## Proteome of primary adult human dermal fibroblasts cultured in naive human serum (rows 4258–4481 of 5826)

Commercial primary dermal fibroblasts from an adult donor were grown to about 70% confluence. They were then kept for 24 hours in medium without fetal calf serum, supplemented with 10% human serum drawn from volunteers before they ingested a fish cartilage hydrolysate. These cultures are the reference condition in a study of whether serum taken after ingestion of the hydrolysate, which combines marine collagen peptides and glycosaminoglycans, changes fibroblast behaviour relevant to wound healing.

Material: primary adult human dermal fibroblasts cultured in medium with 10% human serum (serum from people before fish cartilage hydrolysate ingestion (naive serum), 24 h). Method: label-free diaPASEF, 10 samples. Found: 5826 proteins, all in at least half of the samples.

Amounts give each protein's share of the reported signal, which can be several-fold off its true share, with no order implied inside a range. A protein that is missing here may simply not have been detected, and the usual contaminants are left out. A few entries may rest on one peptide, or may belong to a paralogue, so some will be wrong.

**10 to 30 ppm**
Gene,Accession
ABCB7,O75027
ACAP2,Q15057
ACOX1,Q15067
ALS2,Q96Q42
AMPD3,Q01432
ANAPC2,Q9UJX6
ANK3,Q12955
ANKRD35,Q8N283
APAF1,O14727
ARHGAP10,A1A4S6
ARHGAP5,Q13017
ARID5B,Q14865
ARMC1,Q9NVT9
ARMCX1,Q9P291
ARSB,P15848
AS3MT,Q9HBK9
ATP9A,O75110
ATPAF1,Q5TC12
BABAM1,Q9NWV8
C1orf198,Q9H425
CAMSAP2,Q08AD1
CCNY,Q8ND76
CDCA5,Q96FF9
CDK5,Q00535
CDR2L,Q86X02
CELF1,Q92879
CETN2/CETN1,P41208
CFAP298,P57076
CFHR1,Q03591
CHAF1A,Q13111
CHM,P24386
CHPF2,Q9P2E5
CIAO3,Q9H6Q4
CIZ1,Q9ULV3
CNN1,P51911
CNOT9,Q92600
COG2,Q14746
COL4A2,P08572
CPNE8,Q86YQ8
CPSF4,O95639
CRADD,P78560
CRELD1,Q96HD1
CRTC2,Q53ET0
CYB5R2,Q6BCY4
DARS2,Q6PI48
DCBLD2,Q96PD2
DDX10,Q13206
DHX33,Q9H6R0
DHX8,Q14562
DNAAF10,Q96MX6
DNAJC5,Q9H3Z4
DPYSL4,O14531
DSN1,Q9H410
EBF4/EBF3/EBF2/…,Q9BQW3
EEF1AKMT2,Q5JPI9
ENO3,P13929
ERGIC2,Q96RQ1
FAM114A2,Q9NRY5
FAM210A,Q96ND0
FAM91A1,Q658Y4
FBXO4,Q9UKT5
FBXO7,Q9Y3I1
FHIP1B,Q8N612
FMR1,Q06787
FRG1,Q14331
FRMD8,Q9BZ67
GALC,P54803
GALNT6,Q8NCL4
GATB,O75879
GGT7,Q9UJ14
GPLD1,P80108
GPR89A/GPR89B,B7ZAQ6
HAUS5,O94927
HDHD5,Q9BXW7
HEATR5B,Q9P2D3
HSDL1,Q3SXM5
IFI35,P80217
IFIT3,O14879
IL6ST,P40189
ILVBL,A1L0T0
INTS14,Q96SY0
INTS6,Q9UL03
IRF2BP1,Q8IU81
ISCA1,Q9BUE6
ITFG2,Q969R8
ITGA10,O75578
ITGA4,P13612
ITPRIPL2,Q3MIP1
KDM3B,Q7LBC6
KLHL21,Q9UJP4
KLKB1,P03952
KNOP1,Q1ED39
KNSTRN,Q9Y448
KRI1,Q8N9T8
KRT19,P08727
LTBR,P36941
MAEA,Q7L5Y9
MAP4K3,Q8IVH8
MAPKAPK2,P49137
MDN1,Q9NU22
MEAF6,Q9HAF1
MED27,Q6P2C8
METTL26,Q96S19
MFAP1,P55081
MFF,Q9GZY8
MFSD10,Q14728
MICAL3,Q7RTP6
MPST,P25325
MRI1,Q9BV20
MRM1,Q6IN84
MROH1,Q8NDA8
NCDN,Q9UBB6
NEDD1,Q8NHV4
NEMF,O60524
NKIRAS1,Q9NYS0
NPHP3,Q7Z494
NRBF2,Q96F24
NTAQ1,Q96HA8
OIP5,O43482
OSBPL11,Q9BXB4
PARP10,Q53GL7
PDE4DIP,Q5VU43
PEX6,Q13608
PHIP,Q8WWQ0
PHPT1,Q9NRX4
PIBF1,Q8WXW3
PIGG,Q5H8A4
PLSCR3,Q9NRY6
PLXNA2,O75051
POLA1,P09884
POLR3C,Q9BUI4
POR,P16435
PPIL2,Q13356
PPP2R5A,Q15172
PRKCI,P41743
PRMT9,Q6P2P2
PRUNE1,Q86TP1
PSIP1,O75475
PTPN13,Q12923
PTPRS,Q13332
PWP2,Q15269
RAD23A,P54725
RANBP10,Q6VN20
RASA2,Q15283
RBM12B,Q8IXT5
RBM19,Q9Y4C8
RBM34,P42696
RBMX2,Q9Y388
REEP3,Q6NUK4
RNPC3,Q96LT9
RPL7L1,Q6DKI1
RPP25,Q9BUL9
RRM2B,Q7LG56
RRP1B,Q14684
S100A9,P06702
S1PR3,Q99500
SAP130,Q9H0E3
SCAMP1,O15126
SDF2,Q99470
SEH1L,Q96EE3
SEPTIN6,Q14141
SIL1,Q9H173
SKA1,Q96BD8
SLC25A22,Q9H936
SLC27A1,Q6PCB7
SLC27A3,Q5K4L6
SLC44A1,Q8WWI5
SLC4A1,P02730
SLC4A7,Q9Y6M7
SMARCD2,Q92925
SMC5,Q8IY18
SMC6,Q96SB8
SNTB1,Q13884
SRF,P11831
STAG2,Q8N3U4
STAMBP,O95630
STARD10,Q9Y365
STARD7,Q9NQZ5
STAT5A/STAT5B,P42229
SULT1B1,O43704
SUPT7L,O94864
TACO1,Q9BSH4
TAF4,O00268
TANK,Q92844
TBL1XR1,Q9BZK7
TERF2IP,Q9NYB0
TEX10,Q9NXF1
TFPT,P0C1Z6
TIMM8B,Q9Y5J9
TMED3,Q9Y3Q3
TMEM126B,Q8IUX1
TMEM87A,Q8NBN3
TNRC6A,Q8NDV7
TPST1,O60507
TRAF6,Q9Y4K3
TRIM16,O95361
TRIM4,Q9C037
TRIM47,Q96LD4
TRIP4,Q15650
TRNT1,Q96Q11
TRPS1,Q9UHF7
TTC39C,Q8N584
TTI1,O43156
TTK,P33981
TUSC3,Q13454
TUT7,Q5VYS8
TXNDC15,Q96J42
UBIAD1,Q9Y5Z9
UBL5,Q9BZL1
UBXN7,O94888
USP25,Q9UHP3
USP28,Q96RU2
USP34,Q70CQ2
USP4,Q13107
VANGL1,Q8TAA9
WDHD1,O75717
WDR46,O15213
WDR55,Q9H6Y2
WDR62,O43379
WLS,Q5T9L3
ZC3H4,Q9UPT8
ZNF622,Q969S3
ZNF638,Q14966
ZNHIT2,Q9UHR6